**Homo sapiens TCEAL8 (Transcription elongation factor A protein-like 8)**

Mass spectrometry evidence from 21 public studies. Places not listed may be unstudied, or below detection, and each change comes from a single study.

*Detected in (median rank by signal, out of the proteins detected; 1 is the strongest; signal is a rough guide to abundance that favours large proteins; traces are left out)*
- embryonic stem cells | no. 4800 of 9000 (1 study)
- induced pluripotent stem cells | no. 4700 of 7900 (5 studies, 2800 to 5100)
- HEK293 cells | no. 4700 of 7700 (1 study)
- embryoid bodies | no. 6100 of 9000 (1 study)
- foreskin fibroblasts | no. 6200 of 9000 (1 study)

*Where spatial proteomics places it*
- nucleus | NCI-H1568 cells, NCI-H1975 cells, NCI-H2009 cells, HEK293 cells
- cytosol, including cytoskeleton (UniProt gives nucleus) | NCI-H322 cells

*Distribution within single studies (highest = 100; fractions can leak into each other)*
- HCC1187 cells 100, HCC1937 cells 41, HCC1569 cells 40, HCC1954 cells 29, down to LCC2 cells 5
- HCC38 cells 100, CAL-51 cells 87, HCC1143 cells 67, BT-20 cells 52, down to MCF7 cells 10
- HCC1937 cells 100, HCC1599 cells 68, HCC2157 cells 62, MDA-MB-231 cells 57, down to MDA-MB-468 cells 21
- RPMI-8402 cells 100, HPB-ALL cells 96, A3 cells 93, RCH-ACV cells 85, down to ALL-PO cells 17

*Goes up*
- primary B cells isolated from human peripheral blood and cultured; EBV infection (4 days) vs uninfected: 2.5× (n=3)
- primary B cells isolated from human peripheral blood and cultured; EBV infection (7 days) vs uninfected: 3.9× (n=3)
- primary B cells isolated from human peripheral blood and cultured; EBV infection (14 days) vs uninfected: 3.6× (n=3)
- human HEK293T cells; abasic-modified miR-34a vs negative control siRNA: 1.3× (n=5)
- human HEK293T cells; MG132 vs DMSO in complete medium: 1.6× (n=4)
- human HEK293T cells; MLN4924 vs DMSO in complete medium: 3× (n=4)
- human HEK293T cells; MG132 vs DMSO in cysteine-free medium: 4.5× (n=4)
- human HEK293T cells; MLN4924 vs DMSO in cysteine-free medium: 4× (n=4)
- human HT-1080 fibrosarcoma cells; elesclomol with CuCl2 vs vehicle (DMSO): 1.8× (n=3)
- human IMR90 lung fibroblasts; 8 uM Bortezomib (4 h) vs untreated, senescent cells: quantified only in Senescent + Bortezomib (n=4)
- human induced pluripotent stem cells 201B7 vs human dermal fibroblasts HDF1388 in culture; iPSC 201B7 vs parental dermal fibroblasts: quantified only in iPSC (n=3)

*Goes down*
- human clear cell renal cell carcinoma (ccRCC) cell line cells; STBD1 siRNA knockdown vs control siRNA: 1.9× (n=3)
- embryoid bodies differentiated from human hi12 iPSCs vs human hi12 induced pluripotent stem cells; embryoid bodies vs iPSCs: 4.1× (n=3)
- embryoid bodies differentiated from human H9 embryonic stem cells vs human H9 embryonic stem cells; embryoid body differentiation vs undifferentiated stem cells: 1.7× (n=3)
- human HEK293T cells; 10-fold excess cysteine vs complete medium (24 h): quantified only in complete (n=4)
- induced hepatocytes differentiated from human iPSCs in culture vs human induced pluripotent stem cells; induced hepatocytes vs iPSCs, both control: quantified only in iPSC control (n=5)
- human hiPSC-derived Ngn2-induced neurons vs human hiPSCs; Ngn2-induced neurons (18 days) vs hiPSCs: 27× (n=2)
- human iPSC-derived cells carrying doxycycline-inducible NGN2, cultured feeder-free; day 7 of neuronal induction vs undifferentiated iPSCs: quantified only in iPSC (n=3)
- human iPSC-derived cells carrying doxycycline-inducible NGN2, cultured feeder-free; day 14 of neuronal induction vs undifferentiated iPSCs: quantified only in iPSC (n=3)
- human Ff-I01 iPSCs differentiated into hepatocyte-like cells in 2D culture; day 11 of differentiation vs day 0 iPSCs: 2.4× (n=3)
- human Ff-I01 iPSCs differentiated into hepatocyte-like cells in 2D culture; day 13 of differentiation vs day 0 iPSCs: 2.7× (n=3)
- human Ff-I01 iPSCs differentiated into hepatocyte-like cells in 2D culture; day 21 of differentiation vs day 0 iPSCs: 2.8× (n=3)
- human naive pluripotent stem cells differentiated in 2D culture toward trophectoderm; 2% DMSO vs N2B27 medium without DMSO: 1.7×

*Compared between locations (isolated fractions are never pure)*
- Homo sapiens; foreskin fibroblasts vs H9 embryonic stem cells: 1.9× lower (n=3)

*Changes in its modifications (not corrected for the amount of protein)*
- K62 ubiquitination (GlyGly-Lys) (Q8IYN2): human A549-ACE2 cells; SARS-CoV-2 infection (24 h) vs mock: 2.9× lower (n=4)